## Caenorhabditis elegans alp-1 ALP/Enigma encoding

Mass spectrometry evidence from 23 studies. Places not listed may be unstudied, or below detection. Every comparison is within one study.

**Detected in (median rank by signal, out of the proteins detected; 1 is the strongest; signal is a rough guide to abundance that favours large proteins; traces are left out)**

* whole animal | #720 of 4700 (4 studies, 430 to 1200)
* whole body | #770 of 5100 (5 studies, 520 to 1100)
* young adult | #910 of 5200 (2 studies, 800 to 1000)
* whole organism | #900 of 4100 (6 studies, 420 to 1500)
* L4 larva | #610 of 1700 (1 study)
* adult worm | #710 of 2100 (1 study)
* dauer larva | #1500 of 3100 (1 study)
* larva | #2100 of 3300 (1 study)

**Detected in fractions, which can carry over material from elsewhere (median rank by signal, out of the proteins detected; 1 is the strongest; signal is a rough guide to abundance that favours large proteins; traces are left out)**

* whole animal, insoluble fraction | #760 of 3900 (1 study)

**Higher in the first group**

* daf-2(e1370) vs wild type, both at day 15 of adulthood, in whole adult C. elegans worms: 1.9-fold (n=4)

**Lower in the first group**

* added Sip1 vs no added chaperone, in insoluble fraction of lysate from non-synchronized hsp-17 deletion Caenorhabditis elegans heated at 37 °C: 2.1-fold (n=4)
* day 15 vs day 1 of adulthood, wild type, in whole adult C. elegans worms: 1.9-fold (n=4)

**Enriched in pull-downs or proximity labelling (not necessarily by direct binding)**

* MSTR-1::TurboID pull-down vs wild-type N2 (no TurboID), in streptavidin pull-downs from L4-stage Caenorhabditis elegans worms grown on OP50 with biotin at 25 C: quantified only in MSTR-1 TurboID (n=3)